**Nlrp9a NACHT, LRR and PYD domains-containing protein 9A, Mus musculus**

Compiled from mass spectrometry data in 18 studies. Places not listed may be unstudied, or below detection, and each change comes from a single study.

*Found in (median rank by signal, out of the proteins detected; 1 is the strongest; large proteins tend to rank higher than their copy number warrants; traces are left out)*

  metaphase II oocytes | rank 200 of 1600 (1 study)
  2-cell embryo | rank 230 of 1800 (2 studies, 220 to 250)
  8-cell embryo | rank 240 of 1900 (4 studies, 180 to 790)
  1-cell embryo | rank 250 of 2000 (2 studies, 200 to 310)
  4-cell embryo | rank 250 of 1700 (4 studies, 200 to 870)
  germinal vesicle oocytes | rank 430 of 3800 (2 studies, 200 to 650)
  oocytes and preimplantation embryos | rank 380 of 2600 (1 study)
  MII oocytes | rank 470 of 3800 (4 studies, 230 to 850)
  oocytes | rank 440 of 2000 (7 studies, 270 to 960)
  late 2-cell embryo | rank 750 of 5200 (2 studies, 580 to 930)
  morula | rank 570 of 2400 (4 studies, 210 to 1100)
  late 1-cell embryo | rank 870 of 5200 (2 studies, 700 to 1000)
  full-grown oocytes | rank 790 of 3200 (2 studies, 270 to 1300)
  blastocyst | rank 1100 of 3100 (4 studies, 520 to 1600)

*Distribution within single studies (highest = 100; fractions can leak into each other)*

  8-cell embryo 100, MII oocytes 90, late 2-cell embryo 89, morula 84, down to blastocyst 46

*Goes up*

  postnatal day 10 vs day 5, in oocytes isolated from mouse ovaries: 4.5x (n=6)
  postnatal day 15 vs day 10, in oocytes isolated from mouse ovaries: 4.3x (n=6)

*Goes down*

  blastocyst vs full-grown oocyte, in blastocysts from C57BL/6J female x PWK/PhJ male mice, cultured in vitro from 8-cell embryos vs full-grown oocytes of C57BL/6J female mice: 8.3x (n=2)
  4F mini-oocytes (day 21) vs in vivo fully grown oocytes, in oocyte-like cells (mini-oocytes) induced in culture from mouse embryonic stem cells vs fully grown oocytes collected from ovaries of mice: 18x (n=3)
  8F mini-oocytes (day 21) vs in vivo fully grown oocytes, in oocyte-like cells (mini-oocytes) induced in culture from mouse embryonic stem cells vs fully grown oocytes collected from ovaries of mice: 10x (n=3)